# Dynein-2 co-purification with GFP-WDR34 p.C148F versus wild type in human RPE1 WDR34-knockout cells

WDR34 (DYNC2I2) is an intermediate chain of dynein-2, the retrograde intraflagellar transport motor of primary cilia, and its mutations cause skeletal ciliopathies such as Jeune syndrome. A disease-associated missense variant, p.C148F, was introduced into GFP-tagged WDR34 and stably expressed in RPE1 cells lacking endogenous WDR34. Proteins were cross-linked with DSP and captured on GFP-Trap beads, and the mutant was compared with the wild-type bait.

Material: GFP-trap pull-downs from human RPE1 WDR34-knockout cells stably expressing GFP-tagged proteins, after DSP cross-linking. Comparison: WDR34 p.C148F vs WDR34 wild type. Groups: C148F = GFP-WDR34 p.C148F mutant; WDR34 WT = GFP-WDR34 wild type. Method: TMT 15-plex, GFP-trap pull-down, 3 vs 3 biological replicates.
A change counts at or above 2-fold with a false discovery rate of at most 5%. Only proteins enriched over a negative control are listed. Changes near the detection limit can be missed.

Of 3532 proteins tested, 4 were higher and 6 lower in “C148F” than in “WDR34 WT”.

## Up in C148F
Gene	Name	Factor	Same direction in
SQSTM1	Sequestosome-1	2.2-fold	3/3
BAG2	BAG family molecular chaperone regulator 2	2.1-fold	3/3
UBL4A	Ubiquitin-like protein 4A	2.1-fold	3/3
BAG6	BCL2-associated athanogene 6	2.1-fold	3/3

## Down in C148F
Symbol	Description	Factor	Same direction in
DYNLRB1	Dynein light chain roadblock-type 1	5.1-fold	3/3
DYNC2H1	Cytoplasmic dynein 2 heavy chain 1	2.4-fold	3/3
DYNC2LI1	Cytoplasmic dynein 2 light intermediate chain 1	2.4-fold	3/3
DYNLT2B	Dynein light chain Tctex-type protein 2B	2.3-fold	3/3
DYNLT1	Dynein light chain Tctex-type 1	2.3-fold	3/3
DYNC2I1	Cytoplasmic dynein 2 intermediate chain 1	2.2-fold	3/3

The mutant brings down less of the dynein-2 heavy chain, light intermediate chain, WDR60 and the Tctex-type light chains, and DYNLRB1 shows the largest drop. Protein quality-control factors (SQSTM1, BAG2, BAG6 and UBL4A) are recovered more, consistent with a partly misfolded mutant.